== LOC_Os12g02370 (Chalcone-flavonone isomerase family protein), Oryza sativa [Q2QYK6] ==

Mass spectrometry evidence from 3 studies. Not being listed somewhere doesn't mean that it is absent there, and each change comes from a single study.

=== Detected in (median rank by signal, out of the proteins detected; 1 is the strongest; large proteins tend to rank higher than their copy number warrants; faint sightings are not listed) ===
shoot (Oryza sativa with Rhizoctonia solani) — #480 of 4300 (1 study)
shoot — #480 of 4300 (1 study)
leaf — #1900 of 4500 (2 studies, 620 to 3200)

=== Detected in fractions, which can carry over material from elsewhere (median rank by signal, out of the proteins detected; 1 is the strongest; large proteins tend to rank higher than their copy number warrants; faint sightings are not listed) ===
shoot, extracellular vesicles — #940 of 3900 (1 study)